**Homo sapiens CTRC – Chymotrypsin-C**

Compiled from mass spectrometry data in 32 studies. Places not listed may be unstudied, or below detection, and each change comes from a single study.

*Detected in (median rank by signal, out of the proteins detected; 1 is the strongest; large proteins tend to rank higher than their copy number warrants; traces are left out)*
municipal wastewater influent (microbial community with Homo sapiens)	no. 3 of 9000 (1 study)
gut microbiome (microbial community with Homo sapiens)	no. 1 of 790 (1 study)
stool	no. 2 of 370 (1 study)
stool microbiome (microbial community with Homo sapiens)	no. 10 of 720 (1 study)
feces	no. 10 of 610 (1 study)
pancreas	no. 42 of 2600 (7 studies, 36 to 1300)
feces (microbial community with Homo sapiens)	no. 16 of 260 (5 studies, 2 to 41)
exocrine pancreas parenchyma	no. 65 of 2500 (1 study)
exocrine pancreas	no. 110 of 5800 (2 studies, 14 to 200)
pancreatic islets	no. 230 of 4700 (3 studies, 110 to 250)
pancreatic tumor	no. 600 of 8200 (2 studies, 310 to 900)
blood plasma	no. 310 of 600 (2 studies, 51 to 570)
pancreatic stroma	no. 590 of 2000 (1 study)
amniotic fluid	no. 560 of 1800 (1 study)
colon mucosa	no. 3100 of 4900 (1 study)

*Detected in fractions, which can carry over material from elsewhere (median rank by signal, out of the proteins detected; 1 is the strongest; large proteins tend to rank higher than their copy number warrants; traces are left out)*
feces, insoluble pellet (microbial community with Homo sapiens)	no. 4 of 67 (1 study)
wastewater, soluble fraction (Homo sapiens with Sus scrofa with Gallus gallus with Bos taurus with Rattus norvegicus with Mus musculus)	no. 81 of 620 (1 study)

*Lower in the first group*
term vs second trimester gestation [extracellular vesicles isolated from human amniotic fluid]: 6.5-fold (n=6)
colorectal cancer tumor vs adjacent normal tissue [colon tissue from colorectal cancer patients]: 2.2-fold (n=45)
neoplastic parenchyma vs histologically healthy acinar parenchyma [microdissected parenchymal regions of pancreas from pancreatic ductal adenocarcinoma patients]: 13-fold (n=5)
acinar cell carcinoma vs normal [formalin-fixed paraffin-embedded pancreas tissue from people]: 27-fold (n=9)
pancreatoblastoma vs normal [formalin-fixed paraffin-embedded pancreas tissue from people]: 440-fold (n=9)
pancreatic ductal adenocarcinoma vs normal [formalin-fixed paraffin-embedded pancreas tissue from people]: 1400-fold (n=9)

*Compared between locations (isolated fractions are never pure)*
islets vs exocrine tissue, non-pregnant [Homo sapiens]: 9.7-fold lower (n=6)